Rad51, DNA repair protein RAD51 homolog 1, Mus musculus

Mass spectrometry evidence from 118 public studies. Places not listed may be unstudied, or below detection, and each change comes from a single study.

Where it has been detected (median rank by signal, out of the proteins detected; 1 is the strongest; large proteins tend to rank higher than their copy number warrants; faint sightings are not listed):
  Hoxb8 progenitor cells  no. 550 of 4800 (1 study)
  T-cell blasts  no. 670 of 4100 (1 study)
  CLU177 cells  no. 1100 of 4100 (1 study)
  Hepa 1-6 cells  no. 1700 of 7800 (1 study)
  embryonic cerebral cortex  no. 1400 of 5300 (1 study)
  CGR8 cells  no. 1600 of 6000 (1 study)
  spermatocytes  no. 1800 of 7000 (1 study)
  retinal progenitor cells  no. 1500 of 4700 (1 study)
  Ba/F3 cells  no. 1700 of 5700 (1 study)
  neural stem cells  no. 2000 of 6000 (2 studies, 950 to 3100)
  oocytes and preimplantation embryos  no. 1400 of 2600 (1 study)
  neocortex  no. 1900 of 5100 (1 study)
  small cell lung cancer cells  no. 2300 of 5700 (1 study)
  spermatogonia  no. 2700 of 7300 (1 study)
  kidney medullary cells  no. 2100 of 4200 (1 study)
  full-grown oocytes  no. 2100 of 4200 (1 study)
  embryo  no. 2500 of 5400 (2 studies, 2100 to 3000)
  embryonic stem cells  no. 2500 of 5000 (19 studies, middle half 2100 to 2800)
  pluripotent stem cells  no. 3000 of 7000 (1 study)
  mammary tumor cells  no. 1900 of 2700 (1 study)
  oocytes  no. 2200 of 3700 (3 studies, 1900 to 3100)
  blood progenitor cells  no. 3300 of 8300 (1 study)
  lung adenocarcinoma cells  no. 2700 of 5500 (1 study)
  bone marrow pro/pre-B cells  no. 2400 of 4200 (1 study)
  late 2-cell embryo  no. 2700 of 5200 (2 studies, 2100 to 3400)
  mini-oocytes  no. 3000 of 6000 (1 study)
  CD8+ T cells  no. 3200 of 6700 (9 studies, middle half 2400 to 3700)
  late 1-cell embryo  no. 2800 of 5200 (2 studies, 2300 to 3300)
  spinal cord stem cell cultures  no. 3400 of 7700 (1 study)
  AML cells  no. 3000 of 5600 (1 study)
  posterior presomitic mesoderm  no. 3400 of 7400 (1 study)
  head  no. 3000 of 5800 (1 study)
  MII oocytes  no. 2900 of 5200 (2 studies, 2600 to 3300)
  gastruloids  no. 2900 of 5000 (1 study)
  embryonic fibroblasts  no. 3500 of 6900 (9 studies, middle half 2800 to 3600)
  mIMCD-3 cells  no. 3000 of 5100 (2 studies, 2500 to 3400)
  anterior presomitic mesoderm  no. 3600 of 7500 (1 study)
  somites  no. 3600 of 7500 (1 study)
  activated CD4+ T cells  no. 3000 of 4800 (1 study)
  round spermatids  no. 3600 of 7000 (1 study)
  colon epithelial cells  no. 3000 of 4700 (1 study)
  CD4+ T cells  no. 3500 of 6100 (3 studies, 2500 to 4700)
  MutuDC cells  no. 3800 of 6400 (1 study)
  NIH-3T3 cells  no. 3500 of 5400 (2 studies, 2200 to 4800)
  cytotoxic T cells  no. 3900 of 6600 (5 studies, 2900 to 4500)
  immortalized macrophages  no. 3400 of 4900 (1 study)
  BV-2 cells  no. 4000 of 6200 (3 studies, 2100 to 4200)
  IMG microglial cells  no. 4500 of 7800 (2 studies)
  primary myoblasts  no. 4000 of 6000 (1 study)
  Th2 cells  no. 4400 of 7200 (2 studies, 4200 to 4700)
  lymph node T cells  no. 4400 of 7000 (1 study)
  ML-1 cells  no. 4400 of 7000 (1 study)
  T cells  no. 4600 of 7400 (1 study)
  bone marrow  no. 4800 of 7600 (2 studies, 3700 to 5800)
  testis  no. 5400 of 9600 (2 studies, 4800 to 6000)
  bone marrow inflammatory monocytes  no. 4600 of 6700 (1 study)
  bone marrow-derived macrophages  no. 4800 of 7100 (2 studies, 4200 to 5400)
  spleen  no. 5100 of 7500 (3 studies, 3600 to 5700)

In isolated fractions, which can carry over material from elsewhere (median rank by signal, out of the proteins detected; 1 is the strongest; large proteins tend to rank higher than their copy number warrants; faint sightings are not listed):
  stem cells, chromatin  no. 1100 of 4300 (1 study)
  embryonic stem cells, chromatin  no. 1600 of 7900 (1 study)
  embryonic stem cells, nucleus  no. 1700 of 6700 (1 study)

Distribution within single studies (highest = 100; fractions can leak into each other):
  microglia 100, BV-2 cells 30
  fractions of neural stem cells: cytosol 100, whole 74, nucleus 38

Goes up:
  primary B cells from mouse lymph nodes, activated in culture | LPS + IL-4 stimulation vs naive | quantified only in LPS + IL-4 (n=3)
  primary B cells from mouse lymph nodes | activated vs naive | quantified only in Activated control (n=3)
  B cells purified from lymph nodes of adult C57BL/6 mice | anti-CD40 (40 h) vs naive | quantified only in CD40 (n=3)
  B cells purified from lymph nodes of adult C57BL/6 mice | anti-CD40 + IL-4 (40 h) vs naive | quantified only in CD40 + IL-4 (n=3)
  B cells purified from lymph nodes of adult C57BL/6 mice | anti-IgM (40 h) vs naive | quantified only in IgM (n=3)
  B cells purified from lymph nodes of adult C57BL/6 mice | anti-IgM + anti-CD40 (40 h) vs naive | quantified only in IgM + CD40 (n=3); this study has 2 more such comparisons
  primary CD4+ T cells from mice transduced with an empty vector | CD3/CD28 activation for 48 h vs non-stimulated, empty vector | 1.5x (n=4)
  activated OT-1 CD8 T cells expanded in culture from mouse lymph nodes, fixed and sorted by cell cycle phase | late G1 (high phospho-Rb) vs G0/early G1 (low phospho-Rb) | 1.7x (n=3)
  CD8+ T cells from wild-type mice | CD3/CD28 stimulation for 48 h vs not stimulated, Foxk1 knockout | quantified only in KO 48 h (n=4)
  decellularized extracellular matrix of colon from mice | DSS colitis day 10 vs healthy | 3.7x (n=5)
  female 1.8 XX mouse embryonic stem cells | XO vs XX wild type | 1.6x (n=6)
  mouse MBEC4 brain microvascular endothelial cells | low arginine vs normal arginine medium, both with DMSO | 1.6x (n=3)
  mouse MBEC4 brain microvascular endothelial cells | low arginine vs normal arginine medium, both with GCN2iB | 1.6x (n=3)
  oocytes isolated from mouse ovaries | postnatal day 5 vs day 2 | 1.8x (n=6)
  RAW264.7-Dox-Cas9 mouse macrophage cells with Cas9 induced by doxycycline | Psmb7 knockout vs ROSA control knockout, both stimulated with LPS | 2.2x (n=3)

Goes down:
  splenic follicular B cells from mice, sorted and activated in culture with anti-IgM and IL-4 for 24 h | Myc knockout vs control | 3.8x (n=3)
  splenic CD23+ B cells from mice, purified and stimulated in vitro | TLR9 ligand added vs none, in wild-type B cells stimulated with anti-IgM and anti-CD40 | 1.6x (n=4)
  splenic CD23+ B cells from mice, purified and stimulated in vitro | TLR9 ligand added vs none, in Rock1 knockout B cells stimulated with anti-IgM and anti-CD40 | 1.7x (n=4)
  subcellular fractions of mouse Ba/F3 cells expressing FLT3-ITD in the juxtamembrane domain | midostaurin (100 nM, 24 h) vs untreated | 10x (n=3)
  cultured Kras-driven mouse cancer cells (PMXS vector control line) | 24 h starvation vs untreated | 1.3x (n=3)
  mouse embryonic fibroblasts and early iPSC colonies during reprogramming with Yamanaka factors | CYLD-deficient vs wild-type, day 3 of reprogramming | 1.9x (n=3)
  mouse embryonic fibroblasts with wild-type eIF2α (S/S) | 200 nM halofuginone (5 h) vs untreated, in eIF2α S/S cells | 1.6x (n=2)
  mouse embryonic fibroblasts with non-phosphorylatable eIF2α (S51A, A/A) | 200 nM halofuginone (5 h) vs untreated, in eIF2α A/A cells | 1.5x (n=2)
  mouse EPP2 pancreatic cancer cells with doxycycline-induced Cas9 | Elp3 knockout vs control, both with 50 nM rapamycin | 1.6x (n=5)
  neutrophils differentiated from mouse Hoxb8 cells for 4 days vs mouse Hoxb8 cell-derived progenitors, before differentiation | day 4 neutrophils vs day 0 progenitors, control cells | quantified only in d0 control (n=3)
  mouse macrophages in culture | Neisseria OMVs (50 µg/mL, 24 h) vs PBS | 7.4x (n=3)
  oocyte-like cells (mini-oocytes) induced in culture from mouse embryonic stem cells vs fully grown oocytes collected from ovaries of mice | 4F mini-oocytes (day 21) vs in vivo fully grown oocytes | 1.7x (n=3)
  RAW264.7-Dox-Cas9 mouse macrophage cells with Cas9 induced by doxycycline | LPS vs untreated, in ROSA control knockout cells | 2.8x (n=3)
  sorted male germ cells from mouse testis | early pachytene vs zygotene spermatocytes | 1.9x (n=3)
  spleen of C57BL/6J mice | 4 weeks vs 1 week of age | 1.9x (n=10)

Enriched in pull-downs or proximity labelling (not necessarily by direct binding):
  anti-FLAG pull-downs from Eif4a2-knockout mouse embryonic stem cells | FLAG-Eif4a2 PTC pull-down vs empty FLAG vector | 5.6x (n=3)
  nucleic acid affinity pull-downs from lysates of mouse RAW 264.7 macrophages | 5' triphosphate ssRNA vs 5' hydroxyl ssRNA | quantified only in ssRNA-PPP (n=4)

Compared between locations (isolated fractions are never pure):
  mouse neural stem cells | nucleus vs whole cell input | 1.9x lower (n=4)
  mouse neural stem cells | nucleus vs cytosol | 2.6x lower (n=4)
  Mus musculus T-cell blasts | TIS vs parental cell lysate | 5.9x lower (n=3)
  Mus musculus T-cell blasts | exosomes vs parental cell lysate | 4.9x lower (n=3)
  Mus musculus T-cell blasts | TIS vs parental cell lysate | 8.5x lower (n=3)
  Mus musculus T-cell blasts | exosomes vs parental cell lysate | 2.6x lower (n=3)